# hfq (RNA-binding protein Hfq) in Bacillus subtilis

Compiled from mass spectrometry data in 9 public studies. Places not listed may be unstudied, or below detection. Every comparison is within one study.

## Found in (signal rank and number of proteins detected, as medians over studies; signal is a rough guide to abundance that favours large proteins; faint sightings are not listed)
spores: rank 280 of 1300 (1 study)
cultured cells: rank 880 of 1700 (6 studies, 540 to 1100)
spores and germinating cells: rank 970 of 1500 (1 study)
pellicle biofilm: rank 1300 of 2500 (1 study)

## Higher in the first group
75 g/L surfactin (10 min) vs untreated [Bacillus subtilis strain 168 (KM0) cells grown in mineral salt medium]: 2.3× (n=3)
transition phase vs late exponential phase, wild type [Bacillus subtilis 168 cells grown in LB]: 2.4× (n=4)
transition phase vs late exponential phase, ymcA deletion [Bacillus subtilis 168 cells grown in LB]: 3.5× (n=4)
transition phase vs late exponential phase, (p)ppGpp0 mutant [Bacillus subtilis 168 cells grown in LB]: 1.9× (n=4)
transition phase vs late exponential phase, (p)ppGpp0 ymcA double mutant [Bacillus subtilis 168 cells grown in LB]: 1.8× (n=4)
20 h vs 8 h of biofilm growth [pellicle biofilm of Bacillus subtilis NCIB 3610]: 3.1× (n=3)
32 h vs 8 h of biofilm growth [pellicle biofilm of Bacillus subtilis NCIB 3610]: 4.8× (n=3)

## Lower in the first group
ymcA deletion vs wild type, late exponential phase [Bacillus subtilis 168 cells grown in LB]: 1.5× (n=4)
ymcA deletion vs (p)ppGpp0 parent, late exponential phase [Bacillus subtilis 168 cells grown in LB]: 1.7× (n=4)